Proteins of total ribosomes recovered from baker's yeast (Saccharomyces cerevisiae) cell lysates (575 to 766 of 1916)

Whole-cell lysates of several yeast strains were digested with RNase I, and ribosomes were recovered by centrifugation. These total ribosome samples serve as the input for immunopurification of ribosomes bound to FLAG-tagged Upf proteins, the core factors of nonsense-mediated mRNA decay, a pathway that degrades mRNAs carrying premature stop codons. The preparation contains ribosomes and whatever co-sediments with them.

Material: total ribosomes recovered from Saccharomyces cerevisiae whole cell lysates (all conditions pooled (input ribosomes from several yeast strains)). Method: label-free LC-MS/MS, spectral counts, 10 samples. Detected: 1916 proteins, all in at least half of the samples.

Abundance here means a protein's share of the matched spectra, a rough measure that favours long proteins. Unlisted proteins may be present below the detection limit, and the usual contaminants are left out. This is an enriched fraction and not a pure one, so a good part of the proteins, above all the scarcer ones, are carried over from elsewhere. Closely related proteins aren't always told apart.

MNN11 — 0.037%, usual location: Golgi
EMG1 — 0.036%, usual location: nucleus and nucleolus
DEF1 — 0.035%, usual location: cytoplasm and nucleus
POL1 — 0.035%, usual location: nucleus
MRPL40 — 0.035%, usual location: mitochondrion
TSA1 — 0.035%, usual location: cytoplasm
OXP1 — 0.035%, usual location: cytoplasm
GCN20 — 0.035%
LAA1 — 0.035%, usual location: Golgi and cytoplasmic vesicle
RIP1 — 0.035%, usual location: mitochondrion
RFC2 — 0.035%, usual location: nucleus
SLY1 — 0.034%, usual location: cytoplasm and membrane
HTB1/HTB2 — 0.034%, usual location: nucleus and chromosome
PRP43 — 0.034%, usual location: nucleus
MRD1 — 0.034%, usual location: nucleus
UFD4 — 0.034%
THR1 — 0.034%
COX2 — 0.034%, usual location: mitochondrion
SRP54 — 0.034%, usual location: cytoplasm and endoplasmic reticulum
PDR12 — 0.034%, usual location: cell membrane
GLC7 — 0.034%, usual location: cytoplasm and nucleus
RSC3 — 0.034%, usual location: nucleus
SCJ1 — 0.033%, usual location: endoplasmic reticulum
OSH3 — 0.033%, detected in 9 of 10, usual location: cytoplasm and endoplasmic reticulum
RPP2A — 0.033%, usual location: cytoplasm
HMO1 — 0.033%, usual location: nucleus and nucleolus
RPN5 — 0.033%
SEC10 — 0.033%
YMC2 — 0.033%, usual location: mitochondrion
LIP5 — 0.033%, usual location: mitochondrion
COG4 — 0.033%, usual location: Golgi
BRE5 — 0.033%
PUF4 — 0.033%
LOC1 — 0.033%, usual location: nucleus and nucleolus
RSM24 — 0.033%, usual location: mitochondrion
RPL39 — 0.033%, usual location: cytoplasm
POM152 — 0.033%, usual location: nucleus and nuclear pore complex
RPL4B — 0.033%, usual location: cytoplasm and nucleus
TAF6 — 0.033%, usual location: nucleus and cytoplasm
ILV6 — 0.033%, usual location: mitochondrion
PDS5 — 0.033%, usual location: nucleus
NOP8 — 0.033%, usual location: nucleus and nucleolus
TY2B-C — 0.032%, usual location: cytoplasm and nucleus
ODC2 — 0.032%, usual location: mitochondrion
EDC3 — 0.032%, usual location: cytoplasm and p-body
MRP7 — 0.032%, usual location: mitochondrion
SDH1 — 0.032%, usual location: mitochondrion
TSR1 — 0.032%, usual location: cytoplasm and nucleus
PBY1 — 0.032%, usual location: cytoplasm and p-body
ARF1 — 0.032%, usual location: Golgi
UTP5 — 0.032%, usual location: nucleus and nucleolus
EFB1 — 0.032%
TOM71 — 0.032%, usual location: mitochondrion
NAP1 — 0.031%, usual location: cytoplasm and nucleus
AAP1 — 0.031%
MRPS17 — 0.031%, usual location: mitochondrion
KTR1 — 0.031%, usual location: Golgi
MRPL7 — 0.031%, usual location: mitochondrion
ARG5,6 — 0.031%, usual location: mitochondrion
IMP3 — 0.031%, usual location: nucleus and nucleolus
ERG4 — 0.031%, usual location: endoplasmic reticulum
NHP2 — 0.031%, usual location: nucleus and nucleolus
ERG6 — 0.031%, usual location: microsome and mitochondrion
NOP6 — 0.031%, usual location: nucleus and nucleolus
RKM4 — 0.031%, usual location: nucleus
PHO86 — 0.031%, usual location: membrane
HEM1 — 0.031%, usual location: mitochondrion
KRR1 — 0.031%, usual location: nucleus and nucleolus
POL3 — 0.031%, usual location: nucleus
YPL245W — 0.031%, usual location: cytoplasm and nucleus
IML2 — 0.031%, usual location: cytoplasm and nucleus
CYS3 — 0.031%, usual location: cytoplasm
TY1B-H — 0.031%, detected in 9 of 10, usual location: cytoplasm and nucleus
SRP14 — 0.031%, usual location: cytoplasm and nucleus
SOD2 — 0.031%, detected in 8 of 10, usual location: mitochondrion
NUP82 — 0.031%, usual location: nucleus and nuclear pore complex
MET5 — 0.031%, usual location: cytoplasm
SMC3 — 0.03%, usual location: nucleus and chromosome
RPN6 — 0.03%
CAF40 — 0.03%, usual location: cytoplasm and nucleus
ERJ5 — 0.03%, usual location: endoplasmic reticulum
LYS9 — 0.03%
SQT1 — 0.03%
RTN1 — 0.03%, usual location: endoplasmic reticulum
APL5 — 0.03%, usual location: Golgi and cytoplasmic vesicle
COQ1 — 0.03%, usual location: mitochondrion
ENP2 — 0.03%, usual location: nucleus and nucleolus
URE2 — 0.03%, usual location: cytoplasm
TAF5 — 0.03%, usual location: nucleus
MRPL13 — 0.03%, usual location: mitochondrion
CLA4 — 0.03%
ACO1 — 0.03%, usual location: mitochondrion and cytoplasm
MNN1 — 0.03%, usual location: Golgi
VMA5 — 0.03%, usual location: vacuole
CDC10 — 0.03%, usual location: membrane and bud neck
YGR210C — 0.029%
EXO84 — 0.029%, usual location: cytoplasmic vesicle and secretory vesicle
HEF3 — 0.029%, detected in 9 of 10, usual location: cytoplasm
GET3 — 0.029%, usual location: cytoplasm and endoplasmic reticulum
PRE10 — 0.029%, usual location: cytoplasm and nucleus
PMT1 — 0.029%, usual location: endoplasmic reticulum
SEC4 — 0.029%, usual location: cytoplasmic vesicle and secretory vesicle membrane
IMG1 — 0.029%, usual location: mitochondrion
RMD9 — 0.029%, usual location: mitochondrion
PPH22 — 0.029%
PET123 — 0.029%, usual location: mitochondrion
PRO3 — 0.028%
PRS5 — 0.028%, usual location: cytoplasm
ERG25 — 0.028%, usual location: endoplasmic reticulum
FAP7 — 0.028%, usual location: cytoplasm and nucleus
RIO1 — 0.028%, usual location: cytoplasm
GIN4 — 0.028%, usual location: cytoplasm and bud neck
MRPS9 — 0.028%, usual location: mitochondrion
MRPL17 — 0.028%, usual location: mitochondrion
RTS1 — 0.028%, usual location: cytoplasm and nucleus
DBP7 — 0.028%, usual location: nucleus and nucleolus
TPA1 — 0.028%, usual location: nucleus
POL30 — 0.028%, usual location: nucleus
TRS120 — 0.028%, usual location: Golgi
SUP35 — 0.028%, usual location: cytoplasm
PBP1 — 0.027%, usual location: cytoplasm and nucleus
MRP51 — 0.027%, usual location: mitochondrion
GPD2 — 0.027%, usual location: cytoplasm and mitochondrion
RPF2 — 0.027%, usual location: nucleus and nucleolus
GPI17 — 0.027%, usual location: endoplasmic reticulum
APM3 — 0.027%, usual location: Golgi and cytoplasmic vesicle membrane
SEC3 — 0.027%
EMP70 — 0.027%, usual location: endosome membrane and vacuole
NSP1 — 0.027%, usual location: nucleus and nuclear pore complex
RNR4 — 0.027%, usual location: nucleus
RIO2 — 0.027%, usual location: cytoplasm and nucleus
RPS30B — 0.027%, usual location: cytoplasm
MRPL4 — 0.027%, usual location: mitochondrion
REH1 — 0.027%, usual location: cytoplasm
PET10 — 0.026%, usual location: lipid droplet and membrane
HEH2 — 0.026%, usual location: nucleus
DHR2 — 0.026%, detected in 9 of 10, usual location: nucleus and nucleolus
SEC65 — 0.026%, usual location: cytoplasm
NPA3 — 0.026%, usual location: cytoplasm
FSF1 — 0.026%, usual location: mitochondrion
ERG10 — 0.026%, usual location: cytoplasm and cytosol
IDI1 — 0.026%, usual location: cytoplasm
GPN2 — 0.026%, usual location: cytoplasm
PHO84 — 0.026%, detected in 9 of 10, usual location: cell membrane and vacuole
MRPL8 — 0.026%, usual location: mitochondrion
JJJ1 — 0.026%, usual location: nucleus
SCS7 — 0.026%, usual location: endoplasmic reticulum
KRE2 — 0.026%, usual location: Golgi
ARP2 — 0.026%, usual location: cytoplasm and cytoskeleton
EFR3 — 0.026%
ILV3 — 0.026%, usual location: mitochondrion
RIM2 — 0.026%, usual location: mitochondrion
VPS35 — 0.026%, usual location: membrane
MRP1 — 0.026%, usual location: mitochondrion
PRE1 — 0.025%, usual location: cytoplasm and nucleus
MSH6 — 0.025%, usual location: nucleus
SEC15 — 0.025%, usual location: cytoplasm and cell membrane
MRPL10 — 0.025%, usual location: mitochondrion
POP2 — 0.025%, usual location: cytoplasm and nucleus
MRPS28 — 0.025%, usual location: mitochondrion
SEC31 — 0.025%, usual location: cytoplasmic vesicle and copii-coated vesicle membrane
TRP5 — 0.025%
HCH1 — 0.025%, usual location: cytoplasm and nucleus
YBP2 — 0.025%, usual location: cytoplasm
SEC61 — 0.025%, usual location: endoplasmic reticulum
FRS2 — 0.025%, usual location: cytoplasm
VPS29 — 0.025%
RSM7 — 0.025%, usual location: mitochondrion
BUD23 — 0.025%, usual location: cytoplasm and nucleus
RPL26A — 0.025%, detected in 9 of 10, usual location: cytoplasm
MRH1 — 0.025%, usual location: cell membrane and mitochondrion
RFC4 — 0.025%, usual location: nucleus
RSN1 — 0.025%, usual location: membrane
DUN1 — 0.024%, usual location: nucleus
ATP4 — 0.024%, usual location: mitochondrion
YGR266W — 0.024%
CYT1 — 0.024%, usual location: mitochondrion
YOR1 — 0.024%, usual location: cell membrane
ERV46 — 0.024%, usual location: endoplasmic reticulum and Golgi
LCB4 — 0.024%, usual location: cell membrane and endoplasmic reticulum
PYC2 — 0.024%, detected in 9 of 10, usual location: cytoplasm
HLJ1 — 0.024%
RPC34 — 0.024%, usual location: nucleus
EMC2 — 0.024%, usual location: endoplasmic reticulum
ENA1/ENA2 — 0.024%, usual location: cell membrane
NOT5 — 0.024%, usual location: cytoplasm and nucleus
ARE2 — 0.024%, usual location: endoplasmic reticulum
MNN10 — 0.024%, usual location: endoplasmic reticulum and Golgi
LOA1 — 0.024%, usual location: lipid droplet and endoplasmic reticulum
IPP1 — 0.024%, usual location: cytoplasm
WHI3 — 0.024%
AHP1 — 0.023%, usual location: cytoplasm